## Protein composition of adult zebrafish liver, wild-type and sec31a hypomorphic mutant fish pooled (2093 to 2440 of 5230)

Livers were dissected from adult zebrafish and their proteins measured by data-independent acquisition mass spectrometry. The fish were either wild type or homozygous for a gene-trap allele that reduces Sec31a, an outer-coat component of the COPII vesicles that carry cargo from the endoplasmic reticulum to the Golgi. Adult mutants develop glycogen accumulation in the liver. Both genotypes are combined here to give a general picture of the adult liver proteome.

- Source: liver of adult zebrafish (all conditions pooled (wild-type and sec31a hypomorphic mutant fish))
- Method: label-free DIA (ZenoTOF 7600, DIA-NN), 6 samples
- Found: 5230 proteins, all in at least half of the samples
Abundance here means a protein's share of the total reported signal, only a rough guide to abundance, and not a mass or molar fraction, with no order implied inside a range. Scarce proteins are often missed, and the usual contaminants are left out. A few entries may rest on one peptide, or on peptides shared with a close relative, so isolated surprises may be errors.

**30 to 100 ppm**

| gene | protein |
| --- | --- |
| a2m2b | Alpha-2-macroglobulin-like protein 1 isoform X2 |
| abcb5 | ABC transporter B family member 5 |
| abhd11 | sn-1-specific diacylglycerol lipase ABHD11 |
| ablim1b |  |
| acacb | acetyl-CoA carboxylase |
| acat2 | Acat2 protein |
| acin1a | Uncharacterized protein acin1a isoform X1 |
| adar | Adenosine deaminase RNA-specific |
| add1 | Alpha-adducin |
| agpat3 | 1-acyl-sn-glycerol-3-phosphate acyltransferase gamma |
| agr2 | Anterior gradient protein 2 homolog |
| ahsg1 | Fetuin-A |
| aifm2 | Ferroptosis suppressor protein 1 |
| aip | peptidylprolyl isomerase |
| akt1s1 | AKT1 substrate 1 (proline-rich) |
| akt2l | non-specific serine/threonine protein kinase |
| ap1g1 |  |
| ap3d1 | AP-3 complex subunit delta-1 |
| ap3m1 | AP-3 complex subunit mu-1 |
| apobb.2 | Apolipoprotein B-100 |
| apoea | Apolipoprotein Ea |
| arcn1a | Coatomer subunit delta |
| arhgap18 |  |
| arl8a | ADP-ribosylation factor-like 8A |
| arpin | Arpin |
| aspa | Aspartoacylase |
| atp6v1d | V-type proton ATPase subunit D |
| atp6v1e1a | ATPase H+-transporting V1 subunit E1a |
| atp6v1f | V-type proton ATPase subunit F |
| bag1 | BAG family molecular chaperone regulator 1 |
| bop1 | Ribosome biogenesis protein bop1 |
| bsg | Basigin |
| btr26 | E3 ubiquitin-protein ligase TRIM39 isoform X1 |
| bub3 | Mitotic checkpoint protein BUB3 |
| c3a.3 | Complement C3a.3 isoform X1 |
| c3a.6 | Complement C3a, tandem duplicate 6 |
| c3b.2 | Complement component c3b, tandem duplicate 2 isoform X2 |
| c8b | Complement component C8 beta chain |
| c8g | Complement component 8, gamma polypeptide |
| capgb | Macrophage-capping protein |
| capns1a | Calpain small subunit 1a |
| cbx3a | Chromobox homolog 3a (HP1 gamma homolog, Drosophila) |
| ccdc134 | Coiled-coil domain-containing protein 134 |
| ccdc90b | Coiled-coil domain-containing 90B |
| cd2bp2 | CD2 antigen cytoplasmic tail-binding protein 2 |
| cdkn2aipnl | CDKN2A-interacting protein N-terminal-like |
| cep135 | Centrosomal protein of 135 kDa |
| cetp | Cholesteryl ester transfer protein |
| chchd1 | Coiled-coil-helix-coiled-coil-helix domain-containing 1 |
| chchd2 | Chchd2l protein |
| chia.6 | chitinase |
| chkb | Ethanolamine kinase |
| ciapin1 | Anamorsin |
| cldn15lb | Claudin |
| clip1a | CAP-GLY domain-containing linker protein 1a |
| cmasa | N-acylneuraminate cytidylyltransferase A |
| cnn2 | Calponin |
| coasy | Bifunctional coenzyme A synthase |
| col1a2 | Collagen alpha-2(I) chain isoform X1 |
| coro1a | Coronin |
| cpb1 | Carboxypeptidase B |
| cpt1b | Carnitine O-palmitoyltransferase 1, muscle isoform |
| ctnnbl1 | Beta-catenin-like protein 1 |
| ctps1 | CTP synthase 1 |
| ctsz | Cathepsin Z |
| cul5a | Cullin-5 |
| cyb5b | Cytochrome b5 type B |
| cyp51 | Lanosterol 14-alpha demethylase |
| cyp7b1 | Cytochrome P450, family 7, subfamily B, polypeptide 1 |
| ddrgk1 | DDRGK domain-containing protein 1 |
| ddx23 | Probable ATP-dependent RNA helicase DDX23 |
| ddx39aa | RNA helicase |
| ddx52 | ATP-dependent RNA helicase |
| diablob | Direct IAP-binding protein with low pI |
| dlg1l |  |
| dnajb12a | DnaJ (Hsp40) homolog, subfamily B, member 12 |
| dnajc17 | DnaJ homolog subfamily C member 17 |
| dnajc25 | DnaJ homolog subfamily C member 25 |
| dnm2a | Dynamin-2 |
| dnttip2 | Deoxynucleotidyltransferase terminal-interacting protein 2 |
| dpm3 | Dolichol-phosphate mannosyltransferase subunit 3 |
| dr1 | Protein Dr1 |
| dynlrb1 | Dynein light chain roadblock |
| eea1 | Early endosome antigen 1 |
| eef1e1 | Eukaryotic translation elongation factor 1 epsilon-1 |
| eif1axb | Eukaryotic translation initiation factor 4C |
| eif2b2 | Translation initiation factor eIF2B subunit beta |
| eif2b3 | Translation initiation factor eIF2B subunit gamma |
| eif3hb | Eukaryotic translation initiation factor 3 subunit H-B |
| eif3jb | Eukaryotic translation initiation factor 3 subunit J-B |
| eif4ba | Eukaryotic translation initiation factor 4B |
| eif4e3 | Eukaryotic translation initiation factor 4E type 3 |
| eif4eb | Eukaryotic translation initiation factor 4eb |
| ela2 | pancreatic elastase II |
| elavl1b | ELAV-like protein |
| elp1 | Elongator complex protein 1 |
| emd | Emerin (Emery-Dreifuss muscular dystrophy) |
| eml2 | Echinoderm microtubule-associated protein-like 2 isoform X2 |
| eml4 |  |
| engase | Cytosolic endo-beta-N-acetylglucosaminidase |
| epdl2 | Ependymin |
| eps15 | Epidermal growth factor receptor substrate 15 isoform X2 |
| eps8l2 | Epidermal growth factor receptor kinase substrate 8-like protein 2 |
| erlec1 | Endoplasmic reticulum lectin |
| esyt2a | Extended synaptotagmin-2-A isoform X1 |
| f11r.1 | Junctional adhesion molecule A |
| fabp1b.1 | Fatty acid binding protein 1-B.1 |
| fars2 | Phenylalanine--tRNA ligase, mitochondrial |
| fbn1 |  |
| fj64g01 |  |
| foxred1 | FAD-dependent oxidoreductase domain-containing protein 1 |
| ftcdnl1 | Formiminotransferase N-terminal subdomain-containing protein |
| ftsj1 | Putative tRNA (cytidine(32)/guanosine(34)-2'-O)-methyltransferase |
| g3bp1 | Ras GTPase-activating protein-binding protein 1 isoform X1 |
| galk2 | N-acetylgalactosamine kinase |
| gja12.1 | Gap junction protein |
| glyr1 | Cytokine-like nuclear factor N-PAC |
| gps1 | COP9 signalosome complex subunit 1 |
| gpx4a | Glutathione peroxidase |
| grb2 |  |
| grwd1 | Glutamate-rich WD repeat-containing protein 1 |
| gsk3ab | [tau protein] kinase |
| gspt1 | Eukaryotic peptide chain release factor GTP-binding subunit ERF3A |
| hbl4 | Hbl4 protein |
| hdac1 | Histone deacetylase 1 |
| heatr3 | HEAT repeat-containing 3 |
| hgs | Hepatocyte growth factor-regulated tyrosine kinase substrate |
| hhipl1 | Soluble scavenger receptor cysteine-rich domain-containing protein SSC5D |
| hmbsa | Porphobilinogen deaminase |
| hnf4a | Hepatocyte nuclear factor 4-alpha isoform X3 |
| hnrnpc | Heterogeneous nuclear ribonucleoproteins C1/C2 isoform X8 |
| hnrnph3 | Heterogeneous nuclear ribonucleoprotein H3 (2H9) |
| hsbp1b | Heat shock factor-binding protein 1 |
| hsd11b1l | Hydroxysteroid 11-beta-dehydrogenase 1-like protein |
| hsd17b7 | 3-keto-steroid reductase/17-beta-hydroxysteroid dehydrogenase 7 |
| hspa14 | Heat shock 70 kDa protein 14 |
| hykk | Hydroxylysine kinase |
| hypk | Huntingtin-interacting protein K |
| iars2 | isoleucine--tRNA ligase |
| ilf2 | Interleukin enhancer-binding factor 2 homolog |
| im:7138535 | Im:7138535 |
| imp4 | IMP U3 small nucleolar ribonucleoprotein 4 |
| iqgap1 | IQGAP1 protein |
| irf2bp1 | Interferon regulatory factor 2-binding protein 1 |
| itgb6 | Integrin beta |
| itpa | Inosine triphosphate pyrophosphatase |
| kpna3 | Importin subunit alpha |
| kpna4 | Importin subunit alpha |
| ktn1 | Kinectin isoform X2 |
| lactb | Lactamase, beta |
| larp1 | La-related protein 1 isoform X2 |
| ldhd | Probable D-lactate dehydrogenase, mitochondrial |
| lect2.2 | Leukocyte cell-derived chemotaxin-2 |
| letm1 | Mitochondrial proton/calcium exchanger protein |
| LOC100535040 | GTPase IMAP family member 8-like |
| LOC101886015 |  |
| LOC103910030 |  |
| LOC103910803 |  |
| LOC562053 |  |
| LOC568883 | long-chain-fatty-acid--CoA ligase |
| lpp | LIM domain containing preferred translocation partner in lipoma |
| lrch3 | DISP complex protein LRCH3 isoform X2 |
| lrrc40 | Leucine-rich repeat-containing protein 40 |
| lrrc47 | Leucine-rich repeat-containing protein 47 |
| lsg1 | Large subunit GTPase 1 homolog |
| lsm14a |  |
| lsm6 | U6 snRNA-associated Sm-like protein LSm6 |
| lsp1a | Uncharacterized protein lsp1a isoform X1 |
| lsr | Lipolysis-stimulated lipoprotein receptor |
| lta4h | Leukotriene A(4) hydrolase |
| ltv1 | Protein LTV1 homolog |
| maip1 | M-AAA protease-interacting protein 1, mitochondrial |
| mcat | Malonyl-CoA-acyl carrier protein transacylase, mitochondrial |
| mcu | Calcium uniporter protein, mitochondrial |
| mgll | Monoglyceride lipase |
| misp | Mitotic interactor and substrate of PLK1 isoform X1 |
| mpp6 |  |
| mrpl1 | Large ribosomal subunit protein uL1m |
| mrpl49 | Large ribosomal subunit protein mL49 |
| mrps11 | Small ribosomal subunit protein uS11m |
| mrps17 | Small ribosomal subunit protein uS17m |
| mrps5 | Small ribosomal subunit protein uS5m |
| mrps6 | Small ribosomal subunit protein bS6m |
| mt-atp6 | ATP synthase F(0) complex subunit a |
| mtif2 | Translation initiation factor IF-2, mitochondrial |
| mtx1a | Metaxin |
| myef2 | Myelin expression factor 2 |
| myl12.2 | Myosin, light chain 12, genome duplicate 2 |
| myo1cb | Unconventional myosin-Ic |
| naa50 | N-alpha-acetyltransferase 50 |
| nadsyn1 | Glutamine-dependent NAD(+) synthetase |
| nae1 | NEDD8-activating enzyme E1 regulatory subunit |
| NAPA |  |
| nat10 | RNA cytidine acetyltransferase |
| ncbp1 |  |
| nceh1b.1 | Neutral cholesterol ester hydrolase 1 |
| ndufa3 | NADH dehydrogenase [ubiquinone] 1 alpha subcomplex subunit 3 |
| ndufs5 | NADH dehydrogenase [ubiquinone] iron-sulfur protein 5 |
| neu1 | Sialidase-1 |
| nfs1 | Cysteine desulfurase |
| nfu1 | NFU1 iron-sulfur cluster scaffold homolog, mitochondrial |
| nipsnap3a | Nipsnap homolog 3A (C. elegans) |
| noc2l | Nucleolar complex protein 2 homolog isoform X1 |
| nol7 | Nucleolar protein 7 |
| npl4 |  |
| nrd1a | Nardilysin |
| nsun2 | tRNA (cytosine(34)-C(5))-methyltransferase |
| nudcd1 | NudC domain-containing protein 1 |
| nudt12 | NAD-capped RNA hydrolase NUDT12 |
| nup205 | Nuclear pore complex protein Nup205 isoform X1 |
| nup54 | 54 kDa nucleoporin |
| ormdl3 | ORM1-like protein 3 |
| ovca2 | Esterase OVCA2 |
| P0C8S0 | Small membrane A-kinase anchor protein |
| p33monox | Putative monooxygenase p33MONOX |
| paox | Peroxisomal N(1)-acetyl-spermine/spermidine oxidase |
| parp3 | Poly [ADP-ribose] polymerase |
| pcmtl | Protein-L-isoaspartate O-methyltransferase |
| pelo | Protein pelota homolog |
| pepd | Xaa-Pro dipeptidase |
| phb2b | Prohibitin |
| phkg2 | phosphorylase kinase |
| pisd | Phosphatidylserine decarboxylase proenzyme, mitochondrial |
| pithd1 | PITH domain-containing protein 1 |
| plaa | Phospholipase A-2-activating protein |
| plekhf2 | Pleckstrin homology domain-containing family F member 2 |
| pnn | Pinin |
| pofut1 | GDP-fucose protein O-fucosyltransferase 1 |
| poldip2 | Polymerase delta-interacting protein 2 |
| polr2c | DNA-directed RNA polymerase II subunit RPB3 |
| polr2e |  |
| ppa2 | inorganic diphosphatase |
| ppan | Peter pan homolog (Drosophila) |
| ppih | Peptidyl-prolyl cis-trans isomerase |
| ppp6r2a | Protein phosphatase 6, regulatory subunit 2a |
| prkar2aa | cAMP-dependent protein kinase type II-alpha regulatory subunit |
| prpf3 | U4/U6 small nuclear ribonucleoprotein Prp3 |
| psmb10 | Proteasome subunit beta |
| psmd11b | 26S proteasome non-ATPase regulatory subunit 11B |
| ptges2 | Prostaglandin E synthase 2 |
| ptpa | Serine/threonine-protein phosphatase 2A activator |
| puf60a | Poly(U)-binding-splicing factor PUF60a isoform X4 |
| pycr1b | Pyrroline-5-carboxylate reductase |
| qkia | Protein quaking-A |
| qng1 | Queuosine 5'-phosphate N-glycosylase/hydrolase |
| rab6a | RAB6A, member RAS oncogene family |
| rab7 |  |
| rbm17 | Splicing factor 45 |
| rbp5 | Cellular retinol-binding protein type 1 |
| rer1 | Protein RER1 |
| rgrb | RPE-retinal G protein-coupled receptor |
| riox1 | Ribosomal oxygenase 1 |
| rnls | Renalase isoform X1 |
| rpl29 | 60S ribosomal protein L29 |
| rpz | Protein rapunzel |
| rpz2 | Rapunzel 2 |
| rrp12 | RRP12-like protein |
| rsu1 | Ras suppressor protein 1 |
| s100v2 | S100 calcium binding protein V2 |
| safb | Scaffold attachment factor B |
| sar1ab | small monomeric GTPase |
| scfd2 | Sec1 family domain containing 2 |
| sdf4 | 45 kDa calcium-binding protein |
| sdsl | L-serine ammonia-lyase |
| sec16a | Protein transport protein sec16 |
| sec23ip | SEC23-interacting protein |
| sec31b | Protein transport protein Sec31A |
| sec62 | Translocation protein SEC62 |
| sec63 | Translocation protein SEC63 homolog |
| sepsecs | O-phosphoseryl-tRNA(Sec) selenium transferase |
| serpinb1l1 | Leukocyte elastase inhibitor |
| serpinf2b | Serpin peptidase inhibitor, clade F (Alpha-2 antiplasmin, pigment epithelium derived factor), member 2b precursor |
| setd6 | N-lysine methyltransferase setd6 |
| sf3a1 | Splicing factor 3A subunit 1 |
| sf3a2 | Splicing factor 3A subunit 2 |
| shbg | Sex hormone-binding globulin |
| si:ch211-14a17.10 | Uncharacterized protein si:ch211-14a17.10 isoform X3 |
| si:ch211-186e20.7 |  |
| si:ch211-200p22.4 | Phosphatidylinositol-binding clathrin assembly protein |
| si:ch211-271b14.1 | Zgc:152816 |
| si:ch73-22o12.1 | Nectin cell adhesion molecule 3 |
| si:ch73-308m11.1 | LOC100149441 protein |
| si:dkey-11f4.16 | Lymphocyte function-associated antigen 3 isoform X2 |
| si:dkey-222f8.3 | Uridylate-specific endoribonuclease |
| si:dkey-69o16.5 | dipeptidase E |
| si:dkeyp-55f12.3 | Si:dkeyp-55f12.3 |
| sirt3 | NAD-dependent protein deacetylase sirtuin-3, mitochondrial isoform X1 |
| slc25a22a | Mitochondrial glutamate carrier 1 |
| slirp | SRA stem-loop-interacting RNA-binding protein |
| smad2 | Mothers against decapentaplegic homolog 2 |
| smc3 | Structural maintenance of chromosomes protein |
| smek1 | Serine/threonine-protein phosphatase 4 regulatory subunit 3 |
| smu1 | WD40 repeat-containing protein SMU1 |
| snap23.1 | Synaptosomal-associated protein |
| snrnp40 | U5 small nuclear ribonucleoprotein 40 kDa protein |
| snrpb2 | Small nuclear ribonucleoprotein polypeptide B2 |
| snu13b | NHP2-like protein 1 |
| snw1 | SNW domain-containing protein 1 |
| sod3a | Extracellular superoxide dismutase [Cu-Zn] |
| srp14 | Signal recognition particle 14 kDa protein |
| srr | L-serine ammonia-lyase |
| srsf5b | Serine/arginine-rich splicing factor 5 |
| st3gal3b | CMP-N-acetylneuraminate-beta-1,4-galactoside alpha-2,3-sialyltransferase |
| stam2 | Signal transducing adapter molecule 2 |
| stat1a | Signal transducer and activator of transcription |
| stat4 | Signal transducer and activator of transcription |
| stat5b | Signal transducer and activator of transcription |
| stat6 | Signal transducer and activator of transcription |
| stk38a | non-specific serine/threonine protein kinase |
| strn3 | Striatin-3 isoform X1 |
| sympk | Symplekin |
| tbce | Tubulin-specific chaperone E |
| tcerg1b | Transcription elongation regulator 1 |
| tfr2 | Transferrin receptor 2 |
| thoc2 | THO complex subunit 2 |
| tmed1b | Transmembrane emp24 domain-containing protein 1b precursor |
| tmed3 | Transmembrane emp24 domain-containing protein 3 precursor |
| tmem254 | Transmembrane protein 254 |
| tmem30c |  |
| tmod2 | Tropomodulin-2 |
| tmpob | Thymopoietin b |
| tmsb1 | Thymosin beta |
| tomm22 | Mitochondrial import receptor subunit TOM22 homolog |
| tomm40 | Mitochondrial import receptor subunit TOM40 homolog isoform X1 |
| trim25 | RING-type E3 ubiquitin transferase |
| trim65 | E3 ubiquitin-protein ligase TRIM65 |
| trnau1apl | tRNA selenocysteine 1-associated protein 1-like |
| tsr1 | Pre-rRNA-processing protein TSR1 homolog |
| tsr2 | Pre-rRNA-processing protein TSR2 homolog |
| tstd3 | Sulfurtransferase |
| tubg1 | Tubulin gamma chain |
| u2af1 | Splicing factor U2AF 35 kDa subunit |
| uba6 | Ubiquitin-like modifier-activating enzyme 6 |
| ube3a | Ubiquitin-protein ligase E3A |
| ubl5 | Ubiquitin-like protein 5 |
| ubxn4 | UBX domain-containing protein 4 |
| ugt5d1 | UDP-glucuronosyltransferase |
| uqcr10 | Complex III subunit 9 |
| utrn |  |
| vbp1 | Prefoldin subunit 3 |
| wdr77 | Methylosome protein WDR77 |
| wu:fb16f03 |  |
| wu:fc13h05 | Cardiac-enriched FHL2-interacting protein |
| wu:fl33b06 | Flavin-containing monooxygenase |
| xab2 | Pre-mRNA-splicing factor SYF1 |
| xpo1a | Exportin-1 |
| zgc:112255 | Uncharacterized protein C1orf50 homolog |
| zgc:65997 | Uncharacterized protein LOC794398 |